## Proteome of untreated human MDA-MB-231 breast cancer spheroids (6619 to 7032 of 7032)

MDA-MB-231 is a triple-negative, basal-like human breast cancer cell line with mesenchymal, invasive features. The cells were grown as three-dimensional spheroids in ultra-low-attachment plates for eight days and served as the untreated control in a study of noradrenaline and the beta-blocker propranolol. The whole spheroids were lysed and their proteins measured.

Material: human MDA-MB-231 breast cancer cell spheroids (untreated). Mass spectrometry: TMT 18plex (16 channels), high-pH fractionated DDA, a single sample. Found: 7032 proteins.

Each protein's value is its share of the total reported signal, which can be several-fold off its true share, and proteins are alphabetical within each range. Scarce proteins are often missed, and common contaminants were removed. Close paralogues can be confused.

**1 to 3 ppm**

- AASDH
- ABCA5
- ABCC11
- ABRACL
- ABTB2
- ACAP3
- ACTR5
- ADAT1
- ALDH1L2
- ALKBH7
- ALMS1
- AMD1
- AMOT
- ANAPC4
- ANK2
- ANKRD11
- ANKRD26
- ANKRD35
- ANO8
- AP1S3
- ARHGEF37
- ARRB2
- ASRGL1
- ASXL2
- ATF7
- ATG4C
- ATP2B2
- ATP9B
- B3GNT9
- BAHD1
- BAP1
- BBS7
- BCORL1
- BET1L
- BLM
- BLOC1S1
- BLTP3B
- BMP1
- BORCS5
- BRCA1
- BRPF1
- C9orf40
- CADPS2
- CEP63
- CMPK2
- CNKSR1
- CNNM2
- CNST
- COL6A3
- CPE
- CPS1
- CRPPA
- CSAD
- CST1
- CXADR
- CYB5R2
- DCAF11
- DET1
- DIS3L
- DNAJC14
- DPY30
- DUSP22
- DYNLL1
- EEIG1
- EEIG2
- EFS
- EIF4EBP1
- ENTPD4
- EZH1
- FAM50B
- FANCB
- FBXO33
- FLRT3
- FSAF1
- GBA2
- GID4
- GLUD2
- GNPTG
- GPALPP1
- GPATCH2
- GRPEL2
- GTF2H1
- HKDC1
- HLA-F
- HOMER2
- HSF2
- HSPBAP1
- INTS6L
- IPPK
- IQSEC1
- KANSL3
- KBTBD6
- KBTBD7
- KDM4C
- KIAA0586
- KLF4
- KLHDC10
- KNL1
- KRIT1
- KSR1
- LARGE1
- LETMD1
- LIN7A
- LONRF2
- LRIG2
- LRP1B
- LRRC8E
- LTBP1
- LYSMD1
- MAP2K6
- MAST4
- MCTP1
- MEX3C
- MICU3
- MIEF2
- MIGA2
- MITF
- MON1A
- MSI2
- MTSS2
- MYH2
- MYORG
- NFE2L1
- NOXA1
- NPRL2
- NSUN6
- NTHL1
- OGDHL
- OLFML2B
- P4HA3
- PAXIP1
- PCNX3
- PDE8A
- PHF20
- PHLDB3
- PIGG
- PIK3CD
- PISD
- PKNOX1
- PKP1
- PLEKHH3
- PLPP3
- PLXNA2
- PLXNA4
- POLG2
- POLK
- PPP2R2D
- PPP3CC
- PRDM2
- PRICKLE3
- PRKCE
- PRKCZ
- PRMT2
- PSEN2
- PTGR3
- PTK6
- PTPDC1
- PTPN13
- PUS10
- RAD54L2
- RAVER2
- REST
- REV3L
- RGP1
- RIPK4
- RMDN2
- RNF10
- ROBO2
- RPP25L
- RPUSD1
- RRN3
- RSL24D1
- SASS6
- SBNO2
- SERPINA5
- SERPINI1
- SESTD1
- SHKBP1
- SKA1
- SLC16A2
- SLC19A1
- SLC25A21
- SLC25A38
- SLC38A7
- SLIT3
- SNAPC1
- SNAPC4
- SNTB1
- SP110
- SSH1
- STAP2
- STC2
- STEAP1
- STMN3
- SULT1A4
- TARBP2
- TBC1D8B
- TBX2
- TDRD3
- TEDC1
- TET2
- TLE2
- TMC4
- TMEM134
- TMEM168
- TMEM41B
- TMEM67
- TMOD2
- TMTC2
- TNIK
- TRAF3
- TRIM2
- TRIM22
- TRIM41
- TTC21B
- TUBG2
- TUBGCP6
- TXNDC16
- UBA52
- UBL3
- UBN2
- UBTD2
- WRN
- WWC1
- XIRP2
- XPA
- ZBED1
- ZCCHC17
- ZCCHC4
- ZDHHC21
- ZFHX3
- ZFP42
- ZNF14
- ZNF143
- ZNF16
- ZNF274
- ZNF277
- ZNF317
- ZNF415
- ZNF532
- ZNF644
- ZNF646
- ZNF718
- ZNF808
- ZNG1C
- ZSCAN16
- ZSCAN5DP
- ZWILCH

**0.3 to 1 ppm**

- ABCC6
- ACTR3B
- ACVR1B
- ADAT2
- AFF3
- AHCYL2
- ANKS3
- APBA2
- ARHGAP39
- ARMCX5
- BCL6
- BCL7A
- BCOR
- BICD1
- CABLES1
- CAND2
- CCDC149
- CCP110
- CDH2
- CEBPD
- COBL
- CSPP1
- DAPK1
- DLG4
- DNAAF2
- DNAJC4
- DOCK2
- EIF2AK3
- ERBB3
- FAM110A
- FAM219B
- FANCG
- FASTKD1
- FBXO9
- FCHSD2
- FGD4
- FHDC1
- FNIP1
- FRS2
- FRY
- GIPC3
- HSP90B2P
- HSPA1L
- ISG20
- KAZN
- LARP1B
- LCMT2
- LCP1
- LRRCC1
- LYSMD3
- MACC1
- MAP1A
- MAP3K3
- MAST1
- MBTD1
- MCOLN3
- MEX3A
- MIS18BP1
- MLLT6
- MMADHC
- MMP16
- MOCS1
- MPP2
- MTMR11
- MTRFR
- MTUS1
- MYO1A
- NOTCH1
- NUDT4B
- OTUD3
- PAN2
- PASK
- PCDHB9
- PDXP
- PIGN
- PITPNC1
- PPM1L
- PRADC1
- PRPF40B
- PRR14L
- PRR15
- PRTFDC1
- PSRC1
- RAB15
- RAB39B
- RBM23
- RFWD3
- RHPN1
- RMI1
- RMND5A
- RNF19B
- S1PR5
- SAPCD2
- SHANK2
- SHQ1
- SHROOM4
- SIPA1L2
- SKAP2
- SLC26A6
- SLC39A1
- SLX4
- SLX4IP
- SNAPC3
- SNX14
- SPTB
- STON2
- SYN1
- SYT1
- TBL1X
- TEAD2
- TFAP2D
- TFDP1
- TMEM62
- TNRC18
- TOR2A
- TRAF3IP2
- TRIM36
- TRIM62
- TSPYL2
- TTC14
- TTC3
- VCAM1
- VSIG10
- VWA5A
- ZFAND6
- ZGRF1
- ZKSCAN4
- ZNF184
- ZNF189
- ZNF248
- ZNF503
- ZNF7
- ZNF701
- ZNF8
- ZXDC

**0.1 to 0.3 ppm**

- APOL1
- CCDC106
- CDH24
- DTNB
- EPHA5
- FBF1
- JAK2
- MARK4
- MRTFA
- MTRF1L
- PDZRN3
- RGPD1
- RHOBTB1
- SETD5
- SLITRK6
- STIL
- STON1
- TARS3
- TUBA1A
- ULK2
- WASHC2C
- ZNF263
- ZNF300
- ZNF845

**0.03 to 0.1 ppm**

- ALDH1A1
- JUN
- N4BP2
- NSD1
- RGPD8
- SH3GL2
- TAGLN3